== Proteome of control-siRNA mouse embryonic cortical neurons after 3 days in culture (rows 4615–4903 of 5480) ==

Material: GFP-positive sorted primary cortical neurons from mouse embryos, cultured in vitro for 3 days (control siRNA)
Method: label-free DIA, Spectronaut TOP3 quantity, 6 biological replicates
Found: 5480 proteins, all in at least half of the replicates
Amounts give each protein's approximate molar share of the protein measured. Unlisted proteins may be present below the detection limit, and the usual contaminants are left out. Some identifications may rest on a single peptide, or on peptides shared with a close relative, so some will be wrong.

rank	gene	abundance (ppm)
4615	Man2c1	11
4616	Ccp110	11
4617	Cdk5rap3	11
4618	Znf281	11
4619	Gnai1	11
4620	Parp2	11
4621	Mthfd2l	11
4622	Rbm19	11
4623	Utp25	11
4624	Nos1	11
4625	Dvl3	11
4626	Setd1b	11
4627	Armcx3	11
4628	Hpca	11
4629	Dock1	11
4630	Ncapd3	11
4631	Cep57	11
4632	Tatdn1	11
4633	Sdc3	11
4634	Tulp3	11
4635	Gprasp3	11
4636	Slc12a9	11
4637	Proser1	11
4638	Mgst1	11
4639	Erlin1	11
4640	Ccna2	11
4641	Dph6	11
4642	Ophn1	11
4643	Galnt17	11
4644	Nfx1	11
4645	Mios	11
4646	Ddx10	11
4647	Smn1	11
4648	Nxn	11
4649	Fadd	11
4650	Adarb1	11
4651	Sorl1	11
4652	Atpaf2	11
4653	Hecw1	11
4654	Arhgef18	11
4655	Sipa1l1	11
4656	Noa1	11
4657	Lsg1	11
4658	Dohh	11
4659	Ergic2	11
4660	Nit1	11
4661	Ppp1r1b	11
4662	Tfcp2	11
4663	Arhgap5	11
4664	Gabpb1	11
4665	Ercc1	11
4666	Wwc1	11
4667	Tnc	11
4668	Itch	11
4669	Cep170b	11
4670	Pfkp	11
4671	Shb	11
4672	Sema4c	11
4673	Cap2	10
4674	Nanp	10
4675	Gga2	10
4676	Dnm3	10
4677	Znf787	10
4678	Bmi1	10
4679	Ric8b	10
4680	Usp38	10
4681	Gstk1	10
4682	Sdhc	10
4683	Fut8	10
4684	Neurod6	10
4685	Obi1	10
4686	Txndc16	10
4687	Maea	10
4688	Zfyve19	10
4689	Jakmip1	10
4690	Kansl2	10
4691	Ube2g2	10
4692	Pank4	10
4693	Isg20l2	10
4694	Rfx3	10
4695	Ube2s	10
4696	Smg7	10
4697	Sgpp1	10
4698	Kdm6b	10
4699	Cep41	10
4700	Cdr2l	10
4701	Coq7	10
4702	Abt1	10
4703	Prkag2	10
4704	Yars2	10
4705	Zmiz2	10
4706	Herc2	10
4707	Hexb	10
4708	Trappc10	10
4709	Apbb1	9.9
4710	Tut1	9.9
4711	Txlng	9.9
4712	Fbxo28	9.9
4713	Sipa1l2	9.9
4714	Ripk1	9.9
4715	Thy1	9.9
4716	Arl10	9.9
4717	Acot9	9.9
4718	Apba2	9.9
4719	Lrrc4b	9.8
4720	Pon2	9.8
4721	Tead1	9.8
4722	Rpp38	9.8
4723	Bach2	9.8
4724	Rab22a	9.8
4725	Ppan	9.8
4726	Tmem177	9.8
4727	Med4	9.8
4728	Kif5a	9.8
4729	Fam219a	9.8
4730	Pgs1	9.8
4731	Ip6k1	9.8
4732	Cpne2	9.8
4733	Bltp1	9.8
4734	Atp2c1	9.8
4735	Mapda	9.7
4736	Gng3	9.7
4737	Ufsp2	9.7
4738	Fbxl16	9.7
4739	Pinx1	9.7
4740	Uap1	9.7
4741	Cert1	9.7
4742	Ppt2	9.7
4743	Cfap418	9.7
4744	Ttll1	9.6
4745	Dapk1	9.6
4746	Trim25	9.6
4747	Osbpl1a	9.6
4748	Marf1	9.6
4749	Wdr55	9.6
4750	Gli3	9.6
4751	Htt	9.6
4752	Nip7	9.5
4753	Scd2	9.5
4754	Acot2	9.5
4755	Recql	9.5
4756	Ift74	9.5
4757	Nubp2	9.5
4758	Wdr81	9.5
4759	Smyd5	9.5
4760	Trmt61a	9.5
4761	Tox3	9.5
4762	Celsr3	9.5
4763	Ccnl2	9.4
4764	Ralbp1	9.4
4765	E2f3	9.4
4766	Fibp	9.4
4767	Nck1	9.4
4768	Mau2	9.4
4769	Gfm2	9.4
4770	Hint3	9.4
4771	Smad1	9.4
4772	Aagab	9.4
4773	Csdc2	9.4
4774	Unc13a	9.4
4775	Myo9b	9.3
4776	Bicd1	9.3
4777	Osbpl2	9.3
4778	Pkp1	9.3
4779	Stat3	9.3
4780	Fam171a2	9.3
4781	Myo9a	9.2
4782	Sobp	9.2
4783	Rabepk	9.2
4784	Syt4	9.2
4785	Pank3	9.2
4786	Cbll1	9.2
4787	Arg1	9.2
4788	Gmip	9.1
4789	Rbis	9.1
4790	Endog	9.1
4791	Ccdc85c	9.1
4792	Dusp3	9.1
4793	Trim32	9.1
4794	Smg6	9.1
4795	Rpusd2	9
4796	Arsa	9
4797	Rgs10	9
4798	Pmf1	9
4799	Nmnat1	9
4800	Cdca8	9
4801	Elf2	9
4802	Tcp11l1	9
4803	Man2b1	8.9
4804	Odr4	8.9
4805	Gla	8.9
4806	Cd47	8.9
4807	Ndufaf3	8.9
4808	Prkd1	8.9
4809	Cbs	8.9
4810	Med13	8.9
4811	Pde1c	8.9
4812	Dag1	8.9
4813	Lyplal1	8.9
4814	Slc7a6	8.8
4815	Ksr1	8.8
4816	Sncaip	8.8
4817	Cers6	8.8
4818	Ccny	8.8
4819	Dpf3	8.8
4820	Fbxo11	8.8
4821	Tbc1d12	8.8
4822	Ints8	8.8
4823	Pithd1	8.8
4824	Polr3f	8.8
4825	Shprh	8.8
4826	Kdm6a	8.8
4827	Zbed3	8.8
4828	Neurl4	8.8
4829	Sptlc1	8.7
4830	Slc25a23	8.7
4831	Armt1	8.7
4832	Stat2	8.7
4833	Tmem160	8.7
4834	Mindy2	8.7
4835	Tor1b	8.7
4836	Atm	8.7
4837	Btbd8	8.7
4838	Rp2	8.7
4839	Hmbox1	8.7
4840	Pik3r4	8.7
4841	Chuk	8.7
4842	Plec	8.6
4843	Camk1d	8.6
4844	Adam10	8.6
4845	Edil3	8.6
4846	Akap5	8.6
4847	Epb41l5	8.6
4848	Rps6kb1	8.6
4849	Yif1a	8.6
4850	Surf2	8.6
4851	Mterf2	8.6
4852	Jph4	8.5
4853	Plpp3	8.5
4854	Ncaph2	8.5
4855	Adgrl2	8.5
4856	Megf9	8.5
4857	Tmem201	8.5
4858	Sez6l2	8.5
4859	Tbck	8.4
4860	Usp22	8.4
4861	Adgrg1	8.4
4862	Tbc1d4	8.4
4863	Fbxo3	8.4
4864	Iqgap2	8.4
4865	Mtg1	8.4
4866	Degs1	8.4
4867	Sp4	8.4
4868	Slc35f6	8.4
4869	Gon4l	8.4
4870	Amotl2	8.4
4871	Tacc3	8.3
4872	Commd6	8.3
4873	Mtrfr	8.3
4874	Eif4e2	8.3
4875	Med31	8.2
4876	Lgals3	8.2
4877	Fbll1	8.2
4878	Enc1	8.2
4879	Nol12	8.2
4880	Selenoo	8.2
4881	Adgrl1	8.2
4882	Cep55	8.1
4883	Kmt5b	8.1
4884	Ammecr1l	8.1
4885	Pno1	8.1
4886	Znf821	8.1
4887	Ercc5	8.1
4888	Aurkb	8.1
4889	Plxna1	8.1
4890	Srfbp1	8.1
4891	Fam234b	8.1
4892	Irgm1	8.1
4893	Magi2	8.1
4894	Tent4b	8.1
4895	Emx1	8
4896	Msantd4	8
4897	Sufu	8
4898	Rab28	8
4899	Cenpu	8
4900	Casp7	8
4901	Shc3	8
4902	Ddx54	8
4903	Znf598	8